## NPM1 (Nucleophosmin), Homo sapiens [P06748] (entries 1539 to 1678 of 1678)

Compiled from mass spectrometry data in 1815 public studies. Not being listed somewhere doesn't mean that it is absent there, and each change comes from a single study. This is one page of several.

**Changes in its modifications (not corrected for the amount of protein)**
S125 phosphorylation (P06748): USP7 inhibitor (4 h) vs untreated — human retinal pigment epithelial cells — 1.5× lower (n=2)
S125 phosphorylation (P06748): okadaic acid vs untreated — human retinal pigment epithelial cells — 1.4× lower (n=3)
S125 phosphorylation (P06748): DYRK1A(WT)-SFB overexpression vs parental — human RPE-1 retinal pigment epithelial cells — 1.3× higher (n=4)
S125 phosphorylation (P06748): kinase-dead DYRK1A(K188R)-SFB vs wild-type DYRK1A-SFB overexpression — human RPE-1 retinal pigment epithelial cells — 1.6× lower (n=4)
S125 phosphorylation (P06748): SCF (30 min) vs untreated — human skin-derived mast cells cultured from skin — 6.9× lower (n=3)
S125 phosphorylation (P06748): SCF (30 min) vs untreated — human skin-derived mast cells cultured from foreskin tissue — 6.9× lower (n=3)
S125 phosphorylation (P06748): 4 days vs 0 min of differentiation — human pluripotent stem cells differentiating into cerebral organoids — 1.6× lower (n=4)
S125 phosphorylation (P06748): 8 days vs 0 min of differentiation — human pluripotent stem cells differentiating into cerebral organoids — 1.6× lower (n=4)
S137 phosphorylation (P06748): hypoxia and glucose deprivation vs normoxia and glucose-replete — human 5637 bladder cancer cells — quantified only in 5637 normoxia (n=3)
S137 phosphorylation (P06748): 10% serum (10 min) vs untreated — human HaCaT cells — 2.2× higher (n=4)
S137 phosphorylation (P06748): calcium ionophore-derived EVs (30 min) vs PBS — human HMEC-1 microvascular endothelial cells — 3.7× lower (n=3)
S137 phosphorylation (P06748): lapatinib (24 h) vs DMSO — human OE19 oesophageal adenocarcinoma cells — 3× higher (n=3)
S137 phosphorylation (P06748): cisplatin for 24 h vs untreated, V5-CT45 cells — human OVCAR5 ovarian cancer cells — 2.5× lower (n=4)
S137 phosphorylation (P06748): LB-100 (4 µM, 12 h) vs untreated — human SW-480 colorectal adenocarcinoma cells — 3.8× higher (n=4)
S139 phosphorylation (P06748): hypoxia and glucose deprivation vs normoxia and glucose-replete — human 5637 bladder cancer cells — 2× lower (n=3)
S139 phosphorylation (P06748): CT45 siRNA vs control siRNA, untreated — human 59M ovarian cancer cells — 2.2× higher (n=4)
S139 phosphorylation (P06748): 30 min anti-IgM stimulation vs unstimulated, both with DMSO solvent — human BL-2 Burkitt lymphoma cells — 4.4× lower (n=2)
S139 phosphorylation (P06748): calcium ionophore-derived EVs (30 min) vs PBS — human HMEC-1 microvascular endothelial cells — 2.1× lower (n=3)
S139 phosphorylation (P06748): vvDD-IL2 vaccinia virus infection vs mock — human PANC-1 pancreatic carcinoma cells — 1.5× lower (n=4)
S139 phosphorylation (P06748): USP7 inhibitor (2 h) vs untreated — human retinal pigment epithelial cells — 2.7× lower (n=3)
S139 phosphorylation (P06748): USP7 inhibitor (4 h) vs untreated — human retinal pigment epithelial cells — 2.6× lower (n=2)
S139 phosphorylation (P06748): okadaic acid vs untreated — human retinal pigment epithelial cells — 6.5× lower (n=3)
S139 phosphorylation (P06748): LB-100 (4 µM, 12 h) vs untreated — human SW-480 colorectal adenocarcinoma cells — 2.7× higher (n=4)
S143 phosphorylation (P06748): 4 days vs 0 min of differentiation — human pluripotent stem cells differentiating into cerebral organoids — 1.5× lower (n=4)
S143 phosphorylation (P06748): 8 days vs 0 min of differentiation — human pluripotent stem cells differentiating into cerebral organoids — 1.5× lower (n=4)
S143 phosphorylation (P06748): LB-100 (4 µM, 12 h) vs untreated — human SW-480 colorectal adenocarcinoma cells — 1.7× higher (n=4)
S195 phosphorylation (P06748): vincristine vs untreated — human BE(2)-C MYCN-amplified neuroblastoma cells — 2.2× higher (n=3)
S217 phosphorylation (P06748): CT45 siRNA vs control siRNA, carboplatin — human 59M ovarian cancer cells — 52× lower (n=4)
S217 phosphorylation (P06748): cisplatin for 24 h vs untreated, V5-CT45 cells — human OVCAR5 ovarian cancer cells — 6.2× higher (n=4)
S218 phosphorylation (P06748): 30 min anti-IgM stimulation vs unstimulated, both with DMSO solvent — human BL-2 Burkitt lymphoma cells — 1.9× lower (n=2)
S218 phosphorylation (P06748): cisplatin for 24 h vs untreated, V5-CT45 cells — human OVCAR5 ovarian cancer cells — 5.3× higher (n=4)
S218 phosphorylation (P06748): LB-100 (4 µM, 12 h) vs untreated — human SW-480 colorectal adenocarcinoma cells — 6.4× higher (n=4)
S227 phosphorylation (P06748): cisplatin for 24 h vs untreated, V5-CT45 cells — human OVCAR5 ovarian cancer cells — 2.7× lower (n=4)
S227 phosphorylation (P06748): vvDD-IL2 vaccinia virus infection vs mock — human PANC-1 pancreatic carcinoma cells — 1.7× higher (n=4)
S227 phosphorylation (P06748): USP7 inhibitor (2 h) vs untreated — human retinal pigment epithelial cells — 3.2× higher (n=3)
S227 phosphorylation (P06748): USP7 inhibitor (4 h) vs untreated — human retinal pigment epithelial cells — 5.5× higher (n=2)
S227 phosphorylation (P06748): 10 µM L41 (72 h) vs untreated — human U251 glioblastoma cells — 2.3× lower (n=4)
S227 phosphorylation (P06748): 10 µM ALGERNON (72 h) vs untreated — human U251 glioblastoma cells — 2.1× lower (n=4)
S242 phosphorylation (P06748): kinase-dead DYRK1A(K188R)-SFB vs wild-type DYRK1A-SFB overexpression — human RPE-1 retinal pigment epithelial cells — 1.7× lower (n=4)
S242 phosphorylation (P06748): 8 days vs 0 min of differentiation — human pluripotent stem cells differentiating into cerebral organoids — 1.3× lower (n=4)
S243 phosphorylation (P06748): CT45 siRNA vs control siRNA, carboplatin — human 59M ovarian cancer cells — 1.8× lower (n=4)
S243 phosphorylation (P06748): vincristine vs untreated — human BE(2)-C MYCN-amplified neuroblastoma cells — 4.1× higher (n=3)
S243 phosphorylation (P06748): MRTX1257 (24 h) vs DMSO — human MIA PaCa-2 pancreatic cancer cells — 1.4× higher (n=4)
S243 phosphorylation (P06748): cisplatin for 24 h vs untreated, V5-CT45 cells — human OVCAR5 ovarian cancer cells — 1.8× lower (n=4)
S243 phosphorylation (P06748): USP7 inhibitor (4 h) vs untreated — human retinal pigment epithelial cells — 1.3× higher (n=2)
S243 phosphorylation (P06748): 8 days vs 0 min of differentiation — human pluripotent stem cells differentiating into cerebral organoids — 1.3× lower (n=4)
S243 phosphorylation (P06748): LB-100 (4 µM, 12 h) vs untreated — human SW-480 colorectal adenocarcinoma cells — 2.6× higher (n=4)
S243 phosphorylation (P06748): MRTX1257 (72 h) vs DMSO — human SW837 colorectal cancer cells — 2.2× lower (n=4)
S243 phosphorylation (P06748): 10 µM ALGERNON (72 h) vs untreated — human U251 glioblastoma cells — 1.6× higher (n=4)
S243 phosphorylation (P06748): ETC-159 (56 h) vs vehicle — orthotopic xenograft tumours of human HPAF-II pancreatic cancer cells in NSG mice — 2.3× lower (n=5)
S254 phosphorylation (P06748): SARS-CoV-2 infection (24 h) vs mock — human A549-ACE2 cells — 1.6× lower (n=3)
S254 phosphorylation (P06748): MitoQ vs untreated — human BE(2)-C MYCN-amplified neuroblastoma cells — 3.6× lower (n=3)
S254 phosphorylation (P06748): vincristine vs untreated — human BE(2)-C MYCN-amplified neuroblastoma cells — 2.8× higher (n=3)
S254 phosphorylation (P06748): 30 min anti-IgM stimulation vs unstimulated, both with DMSO solvent — human BL-2 Burkitt lymphoma cells — 2.4× lower (n=2)
S254 phosphorylation (P06748): orthochromatic stage vs polychromatophilic stage — FACS-sorted erythroid cells from in vitro differentiation of human CD34+ hematopoietic stem and progenitor cells — 4.1× lower (n=4)
S254 phosphorylation (P06748): doxycycline-induced KRAS G12D vs vehicle — human iPSC-derived alveolar epithelial type 2 cells carrying doxycycline-inducible KRAS G12D — 1.4× lower (n=4)
S254 phosphorylation (P06748): activation for 15 min vs unstimulated — human Jurkat T cells — 1.6× higher (n=3)
S254 phosphorylation (P06748): activation for 6 h vs unstimulated — human Jurkat T cells — 2.2× higher (n=3)
S254 phosphorylation (P06748): activation for 18 h vs unstimulated — human Jurkat T cells — 1.9× higher (n=3)
S254 phosphorylation (P06748): MRTX1257 (24 h) vs DMSO — human MIA PaCa-2 pancreatic cancer cells — 1.9× lower (n=4)
S254 phosphorylation (P06748): 18 nM carfilzomib (24 h) vs DMSO — human MM.1S multiple myeloma cells — 7.2× lower (n=3)
S254 phosphorylation (P06748): lapatinib (24 h) vs DMSO — human OE19 oesophageal adenocarcinoma cells — 2× higher (n=3)
S254 phosphorylation (P06748): vvDD-IL2 vaccinia virus infection vs mock — human PANC-1 pancreatic carcinoma cells — 1.8× lower (n=4)
S254 phosphorylation (P06748): copanlisib plus subasumstat (24 h) vs vehicle control (24 h) — human pancreatic ductal adenocarcinoma cells — 2.2× lower (n=3)
S254 phosphorylation (P06748): okadaic acid vs untreated — human retinal pigment epithelial cells — 1.7× lower (n=3)
S254 phosphorylation (P06748): DYRK1B-SFB overexpression (doxycycline, 36 h) vs DYRK1B control line — human RPE1 epithelial cells — 3.3× lower (n=2)
S254 phosphorylation (P06748): DYRK1A(WT)-SFB overexpression vs parental — human RPE-1 retinal pigment epithelial cells — 2.2× lower (n=4)
S254 phosphorylation (P06748): kinase-dead DYRK1A(K188R)-SFB vs wild-type DYRK1A-SFB overexpression — human RPE-1 retinal pigment epithelial cells — 2.6× higher (n=4)
S254 phosphorylation (P06748): 4 days vs 0 min of differentiation — human pluripotent stem cells differentiating into cerebral organoids — 1.5× lower (n=4)
S254 phosphorylation (P06748): 8 days vs 0 min of differentiation — human pluripotent stem cells differentiating into cerebral organoids — 1.8× lower (n=4)
S254 phosphorylation (P06748): LB-100 (4 µM, 12 h) vs untreated — human SW-480 colorectal adenocarcinoma cells — 1.7× higher (n=4)
S254 phosphorylation (P06748): MRTX1257 (72 h) vs DMSO — human SW837 colorectal cancer cells — 4.3× lower (n=4)
S254 phosphorylation (P06748): 10 µM ALGERNON (72 h) vs untreated — human U251 glioblastoma cells — 1.6× higher (n=4)
S260 phosphorylation (P06748): MitoQ vs untreated — human BE(2)-C MYCN-amplified neuroblastoma cells — 2.3× higher (n=3)
S260 phosphorylation (P06748): DPI vs untreated — human BE(2)-C MYCN-amplified neuroblastoma cells — 2.4× lower (n=3)
S260 phosphorylation (P06748): vincristine vs untreated — human BE(2)-C MYCN-amplified neuroblastoma cells — 4.9× higher (n=3)
S260 phosphorylation (P06748): 30 min anti-IgM stimulation vs unstimulated, both with DMSO solvent — human BL-2 Burkitt lymphoma cells — 1.9× higher (n=2)
S260 phosphorylation (P06748): Prostetin (250 nM, 1 h) vs DMSO, both stimulated with bFGF — human D425 medulloblastoma cells — 1.3× lower (n=3)
S260 phosphorylation (P06748): doxycycline-induced KRAS G12D vs vehicle — human iPSC-derived alveolar epithelial type 2 cells carrying doxycycline-inducible KRAS G12D — 1.4× lower (n=4)
S260 phosphorylation (P06748): 18 nM carfilzomib (24 h) vs DMSO — human MM.1S multiple myeloma cells — 11× higher (n=3)
S260 phosphorylation (P06748): USP7 inhibitor (2 h) vs untreated — human retinal pigment epithelial cells — 1.8× higher (n=3)
S260 phosphorylation (P06748): USP7 inhibitor (4 h) vs untreated — human retinal pigment epithelial cells — 2.1× higher (n=2)
S260 phosphorylation (P06748): okadaic acid vs untreated — human retinal pigment epithelial cells — 6× higher (n=3)
S260 phosphorylation (P06748): LB-100 (4 µM, 12 h) vs untreated — human SW-480 colorectal adenocarcinoma cells — 3.7× higher (n=4)
S293 phosphorylation (P06748): 500 nM HSND80 (4 h) vs DMSO — human MDA-MB-231 breast cancer cells — 3.2× lower (n=4)
S293 phosphorylation (P06748): 500 nM HSND80 (24 h) vs DMSO — human MDA-MB-231 breast cancer cells — 2.2× lower (n=4)
S4 phosphorylation (P06748): MRTX1257 (24 h) vs DMSO — human NCI-H358 lung cancer cells — 1.4× lower (n=4)
S4 phosphorylation (P06748): cardiac progenitor cell EVs (30 min) vs PBS — human HMEC-1 microvascular endothelial cells — 2.5× higher (n=3)
S4 phosphorylation (P06748): cisplatin for 24 h vs untreated, V5 control cells — human OVCAR5 ovarian cancer cells — 3× lower (n=4)
S4 phosphorylation (P06748): cisplatin for 24 h vs untreated, V5-CT45 cells — human OVCAR5 ovarian cancer cells — 2.8× lower (n=4)
S4 phosphorylation (P06748): USP7 inhibitor (2 h) vs untreated — human retinal pigment epithelial cells — 2.3× lower (n=3)
S4 phosphorylation (P06748): USP7 inhibitor (4 h) vs untreated — human retinal pigment epithelial cells — 2.5× lower (n=2)
S4 phosphorylation (P06748): 10 µM L41 (72 h) vs untreated — human U251 glioblastoma cells — 1.7× lower (n=4)
S70 phosphorylation (P06748): prostaglandin E2 vs untreated — human primary CD8+ T cells — 3.9× lower (n=5)
S70 phosphorylation (P06748): osimertinib-resistant AZR3 vs sensitive parental, both treated with 50 nM osimertinib for 1 h — human H1975 lung adenocarcinoma cells — 1.7× higher (n=3)
S70 phosphorylation (P06748): osimertinib-resistant AZR4 vs sensitive parental, both treated with 50 nM osimertinib for 1 h — human H1975 lung adenocarcinoma cells — 1.6× higher (n=3)
S70 phosphorylation (P06748): MRTX1257 (72 h) vs DMSO — human NCI-H358 lung cancer cells — 1.4× lower (n=4)
S70 phosphorylation (P06748): 10% serum (10 min) vs untreated — human HaCaT cells — 1.6× lower (n=4)
S70 phosphorylation (P06748): activation for 6 h vs unstimulated — human Jurkat T cells — 3.3× higher (n=3)
S70 phosphorylation (P06748): cisplatin for 24 h vs untreated, V5 control cells — human OVCAR5 ovarian cancer cells — 2.1× lower (n=4)
S70 phosphorylation (P06748): cisplatin for 24 h vs untreated, V5-CT45 cells — human OVCAR5 ovarian cancer cells — 2.2× lower (n=4)
S70 phosphorylation (P06748): okadaic acid vs untreated — human retinal pigment epithelial cells — 1.3× lower (n=3)
S70 phosphorylation (P06748): DYRK1B-SFB overexpression (doxycycline, 36 h) vs DYRK1B control line — human RPE1 epithelial cells — 2.3× lower (n=2)
S70 phosphorylation (P06748): kinase-dead DYRK1A(K188R)-SFB vs wild-type DYRK1A-SFB overexpression — human RPE-1 retinal pigment epithelial cells — 2.4× higher (n=4)
S70 phosphorylation (P06748): differentiated adipocytes (solvent) vs preadipocytes — differentiated human SGBS adipocytes at day 12 vs human SGBS preadipocytes — 16× lower (n=4)
S70 phosphorylation (P06748): SCF (8 min) vs untreated — human skin-derived mast cells cultured from skin — 6.9× lower (n=3)
S70 phosphorylation (P06748): MRTX1257 (72 h) vs DMSO — human SW837 colorectal cancer cells — 1.9× lower (n=4)
S88 phosphorylation (P06748): USP7 inhibitor (4 h) vs untreated — human retinal pigment epithelial cells — 1.4× lower (n=2)
S88 phosphorylation (P06748): kinase-dead DYRK1A(K188R)-SFB vs wild-type DYRK1A-SFB overexpression — human RPE-1 retinal pigment epithelial cells — 1.5× lower (n=4)
T199 phosphorylation (P06748): 30 min anti-IgM stimulation vs unstimulated, both with DMSO solvent — human BL-2 Burkitt lymphoma cells — 3.3× lower (n=2)
T199 phosphorylation (P06748): orthochromatic stage vs polychromatophilic stage — FACS-sorted erythroid cells from in vitro differentiation of human CD34+ hematopoietic stem and progenitor cells — 6.8× lower (n=4)
T199 phosphorylation (P06748): MRTX1257 (24 h) vs DMSO — human NCI-H358 lung cancer cells — 1.9× lower (n=4)
T199 phosphorylation (P06748): activation for 15 min vs unstimulated — human Jurkat T cells — 2.9× lower (n=3)
T199 phosphorylation (P06748): MRTX1257 (24 h) vs DMSO — human MIA PaCa-2 pancreatic cancer cells — 2.3× lower (n=4)
T199 phosphorylation (P06748): vvDD-IL2 vaccinia virus infection vs mock — human PANC-1 pancreatic carcinoma cells — 1.7× lower (n=4)
T199 phosphorylation (P06748): USP7 inhibitor (2 h) vs untreated — human retinal pigment epithelial cells — 1.6× higher (n=3)
T199 phosphorylation (P06748): okadaic acid vs untreated — human retinal pigment epithelial cells — 2× lower (n=3)
T199 phosphorylation (P06748): LB-100 (4 µM, 12 h) vs untreated — human SW-480 colorectal adenocarcinoma cells — 4.9× higher (n=4)
T199 phosphorylation (P06748): MRTX1257 (24 h) vs DMSO — human SW837 colorectal cancer cells — 1.8× lower (n=4)
T199 phosphorylation (P06748): MRTX1257 (72 h) vs DMSO — human SW837 colorectal cancer cells — 3.6× lower (n=4)
T199 phosphorylation (P06748): lipid-tethered Siglec-9 glycopolypeptide vs vehicle, both with LPS for 5 min — CMAS knockout THP-1 macrophages stimulated with LPS — 1.8× lower (n=3)
T199 phosphorylation (P06748): 10 µM ALGERNON (72 h) vs untreated — human U251 glioblastoma cells — 2.4× higher (n=4)
T219 phosphorylation (P06748): HBSS starvation (1 h) vs fed DMEM — human A549 cells — 1.6× lower (n=6)
T219 phosphorylation (P06748): activation for 18 h vs unstimulated — human Jurkat T cells — 1.7× lower (n=3)
T219 phosphorylation (P06748): MRTX1257 (24 h) vs DMSO — human MIA PaCa-2 pancreatic cancer cells — 2.4× lower (n=4)
T219 phosphorylation (P06748): vvDD-IL2 vaccinia virus infection vs mock — human PANC-1 pancreatic carcinoma cells — 1.9× lower (n=4)
T219 phosphorylation (P06748): okadaic acid vs untreated — human retinal pigment epithelial cells — 3.2× lower (n=3)
T219 phosphorylation (P06748): 4 days vs 0 min of differentiation — human pluripotent stem cells differentiating into cerebral organoids — 2.2× lower (n=4)
T219 phosphorylation (P06748): 8 days vs 0 min of differentiation — human pluripotent stem cells differentiating into cerebral organoids — 2.9× lower (n=4)
T219 phosphorylation (P06748): MRTX1257 (72 h) vs DMSO — human SW837 colorectal cancer cells — 2× lower (n=4)
T234 phosphorylation (P06748): HBSS starvation (1 h) vs fed DMEM — human A549 cells — 2.7× lower (n=6)
T234 phosphorylation (P06748): vvDD-IL2 vaccinia virus infection vs mock — human PANC-1 pancreatic carcinoma cells — 1.6× lower (n=4)
T237 phosphorylation (P06748): 30 min anti-IgM stimulation vs unstimulated, both with DMSO solvent — human BL-2 Burkitt lymphoma cells — 2.4× lower (n=2)
T237 phosphorylation (P06748): vvDD-IL2 vaccinia virus infection vs mock — human PANC-1 pancreatic carcinoma cells — 1.8× lower (n=4)
Y271 phosphotyrosine (P06748): BTK L528W vs wild-type BTK, both DMSO-treated — human TMD8 lymphoma cells expressing BTK — 1.5× lower (n=2)
Y271 phosphotyrosine (P06748): pirtobrutinib vs DMSO in wild-type BTK cells — human TMD8 lymphoma cells expressing BTK — 1.6× lower (n=2)
Y271 phosphotyrosine (P06748): pirtobrutinib vs DMSO in BTK L528W cells — human TMD8 lymphoma cells expressing BTK — 2× lower (n=3)
Y67 phosphorylation (P06748): MRTX1257 (72 h) vs DMSO — human NCI-H358 lung cancer cells — 1.4× lower (n=4)
Y67 phosphorylation (P06748): 8 days vs 0 min of differentiation — human pluripotent stem cells differentiating into cerebral organoids — 1.4× lower (n=4)
Y67 phosphorylation (P06748): MRTX1257 (72 h) vs DMSO — human SW837 colorectal cancer cells — 1.9× lower (n=4)